Mus musculus Oocyte-secreted protein 1 (Oosp1)

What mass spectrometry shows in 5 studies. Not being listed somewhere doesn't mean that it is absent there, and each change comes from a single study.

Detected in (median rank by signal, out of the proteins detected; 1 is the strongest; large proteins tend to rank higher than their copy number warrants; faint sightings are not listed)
  MII oocytes; rank 520 of 5200 (3 studies, 200 to 970)
  late 1-cell embryo; rank 660 of 5200 (2 studies, 350 to 970)
  metaphase II oocytes; rank 450 of 1600 (1 study)
  late 2-cell embryo; rank 840 of 5200 (2 studies, 560 to 1100)
  1-cell embryo; rank 570 of 2000 (2 studies, 400 to 730)
  2-cell embryo; rank 840 of 1800 (2 studies, 540 to 1100)
  morula; rank 1500 of 4300 (2 studies, 860 to 2100)
  8-cell embryo; rank 1400 of 3400 (2 studies, 690 to 2100)
  4-cell embryo; rank 1200 of 2000 (3 studies, 690 to 1400)

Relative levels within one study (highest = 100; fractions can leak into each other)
  MII oocytes 100, late 1-cell embryo 54, late 2-cell embryo 44, 4-cell embryo 34, down to blastocyst 5

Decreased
  cultured early preimplantation embryos of mice; untreated culture for 12 h vs 0 h: 2-fold (n=2)
  mouse oocytes and preimplantation embryos; late 1-cell embryo vs MII oocyte: 1.8-fold (n=3)